## Saccharomyces cerevisiae Sterol-4-alpha-carboxylate 3-dehydrogenase ERG26, decarboxylating (ERG26)

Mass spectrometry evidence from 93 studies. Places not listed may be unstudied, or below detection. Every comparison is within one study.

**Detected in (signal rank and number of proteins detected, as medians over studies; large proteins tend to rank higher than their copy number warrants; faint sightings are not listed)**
• meiotic cells: rank 650 of 2600 (1 study)
• cultured cells: rank 820 of 3200 (77 studies, middle half 600 to 970)
• colonies: rank 1200 of 2500 (1 study)

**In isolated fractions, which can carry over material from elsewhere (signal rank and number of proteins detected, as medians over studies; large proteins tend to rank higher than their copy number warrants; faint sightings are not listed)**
• cultured cells, ER membranes, Rtn1 immunoisolation: rank 27 of 1600 (1 study)
• cultured cells, ER membranes, Elo3 immunoisolation: rank 110 of 2100 (1 study)
• cultured cells, 6,000 g pellet: rank 170 of 4000 (1 study)
• cultured cells, vacuoles: rank 140 of 2000 (2 studies, 81 to 210)
• cultured cells, 3,000 g pellet: rank 250 of 3900 (1 study)
• cultured cells, 12,000 g pellet: rank 250 of 3600 (1 study)
• cultured cells, 1,000 g pellet: rank 270 of 3900 (1 study)
• cultured cells, carbonate-washed membranes: rank 320 of 2900 (1 study)
• cultured cells, crude membranes: rank 470 of 3500 (1 study)
• cultured cells, ribosomes: rank 360 of 1900 (1 study)
• cultured cells, mitochondria: rank 440 of 2900 (4 studies, 270 to 520)
• cultured cells, vacuolar membrane: rank 440 of 2600 (1 study)
• cultured cells, 24,000 g pellet: rank 590 of 3400 (1 study)
• cultured cells, nucleus: rank 670 of 3400 (2 studies, 650 to 690)
• cultured cells, insoluble fraction: rank 700 of 3000 (2 studies, 610 to 800)

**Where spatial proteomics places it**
• endoplasmic reticulum: yeast cells

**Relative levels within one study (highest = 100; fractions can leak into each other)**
• fractions of cultured cells: ER membranes, Rtn1 immunoisolation 100, carbonate-washed membranes 10, crude membranes 8, whole 3
• fractions of cultured cells: 6,000 g pellet 100, 3,000 g pellet 85, 1,000 g pellet 74, 12,000 g pellet 50, down to 24,000 g pellet 16

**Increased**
• nitrogen limitation (C/N 50) vs carbon limitation — Saccharomyces cerevisiae chemostat cultures at dilution rate 0.2 per hour — 1.5x (n=2)
• nitrogen limitation (C/N 115) vs carbon limitation — Saccharomyces cerevisiae chemostat cultures at dilution rate 0.2 per hour — 1.7x (n=2)
• 12 °C vs 30 °C — Saccharomyces cerevisiae bioethanol strain Ethanol Red grown in anaerobic glucose-limited chemostats — 2.5x (n=3)

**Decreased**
• 42 °C for 30 min vs 25 °C — soluble fraction of Saccharomyces cerevisiae cultures — 3.1x (n=6)
• 42 °C for 60 min vs 25 °C, Hsf1-depleted Msn2/4-deleted cells — Saccharomyces cerevisiae cells — 2x (n=3)
• desiccated and rehydrated soluble fraction vs total lysate — clarified lysate of Saccharomyces cerevisiae BY4742 cells from log-phase culture — 5.3x (n=3)

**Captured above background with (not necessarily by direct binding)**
• wild-type uS5-FTP pull-down vs FTP alone — FTP affinity purifications from Saccharomyces cerevisiae cells — quantified only in uS5 wild type (n=4)
• ALFA-tagged Lcb1 pull-down vs untagged control pull-down — anti-ALFA pull-downs from Saccharomyces cerevisiae cells — 3.6x (n=3)
• ALFA-tagged Lcb1 lacking transmembrane helix 1 pull-down vs untagged control pull-down — anti-ALFA pull-downs from Saccharomyces cerevisiae cells — 4.6x (n=3)

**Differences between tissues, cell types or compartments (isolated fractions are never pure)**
• Elo3-isolated ER membranes vs whole cell lysate — Saccharomyces cerevisiae cells expressing Elo3 bait grown in SCD complete medium — 14x higher (n=3)
• Rtn1-isolated ER membranes vs whole cell lysate — Saccharomyces cerevisiae cells expressing Rtn1 bait grown in SCD complete medium — 11x higher (n=3)